Dpp8, dipeptidyl-peptidase IV in Rattus norvegicus

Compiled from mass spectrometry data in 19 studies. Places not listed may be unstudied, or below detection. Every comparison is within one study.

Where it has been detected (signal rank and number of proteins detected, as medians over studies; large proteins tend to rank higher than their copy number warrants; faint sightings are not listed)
oligodendrocyte precursor cells | no. 1500 of 3400 (1 study)
hippocampus | no. 2800 of 8000 (3 studies, 2300 to 3800)
frontal cortex | no. 2600 of 6700 (1 study)
liver | no. 2300 of 4100 (1 study)
medial prefrontal cortex | no. 2500 of 4500 (1 study)
cortical neurons | no. 2500 of 4700 (1 study)
spinal cord | no. 3100 of 6700 (2 studies, 1900 to 4300)
NR8383 cells | no. 3100 of 6000 (1 study)
cultured neuronal cells | no. 3300 of 6300 (1 study)
cardiomyocytes | no. 3100 of 5500 (1 study)
cerebellar white matter | no. 3100 of 4900 (1 study)
heart | no. 3700 of 6700 (1 study)
cerebellum molecular layer | no. 3400 of 5100 (1 study)
bone marrow mesenchymal stromal cells | no. 4300 of 7300 (1 study)
primitive heart tube | no. 4500 of 7100 (1 study)
glomerulus | no. 4200 of 6200 (1 study)
INS-1E cells | no. 5900 of 10000 (1 study)

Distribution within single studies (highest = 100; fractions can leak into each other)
fractions of INS-1E cells: cytoplasm 100, whole 40, membranes 11

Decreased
angiotumoroid (tumor cells plus microvascular fragments) vs tumor cell spheroid [angiotumoroids of primary rat breast tumor cells co-cultured with adipose-derived microvascular fragments in low-attachment culture vs spheroids of primary rat breast tumor cells grown in low-attachment culture]: 1.7-fold (n=4)

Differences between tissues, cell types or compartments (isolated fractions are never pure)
cytoplasm vs total lysate [Rattus norvegicus INS-1E cells]: 2-fold higher (n=3)